# Sodium channel protein type 10 subunit alpha (Scn10a) in Mus musculus

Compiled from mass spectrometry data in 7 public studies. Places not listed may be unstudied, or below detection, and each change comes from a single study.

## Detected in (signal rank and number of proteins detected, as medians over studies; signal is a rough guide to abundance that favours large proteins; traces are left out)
- urine — no. 650 of 2000 (1 study)
- pancreatic islets — no. 2900 of 5500 (1 study)
- dorsal root ganglion — no. 3300 of 6600 (2 studies, 2900 to 3600)
- intestine — no. 5000 of 8000 (1 study)
- kidney glomerulus — no. 5400 of 8800 (1 study)

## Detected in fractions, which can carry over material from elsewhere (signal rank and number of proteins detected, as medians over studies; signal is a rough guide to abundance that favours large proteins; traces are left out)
- striatum, synaptosomes — no. 1700 of 7800 (1 study)

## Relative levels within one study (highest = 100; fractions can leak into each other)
- dorsal root ganglion 100, sciatic nerve 35

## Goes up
- proximal tubule megalin deletion vs Cre-negative control, before cardiac arrest and CPR [24 h urine collections from adult LRP2(fl/fl);apoE-Cre mice]: 2.5x (n=2)

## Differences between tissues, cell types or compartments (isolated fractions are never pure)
- dorsal spinal cord vs dorsal root ganglia [Mus musculus]: quantified only in DRG (n=6)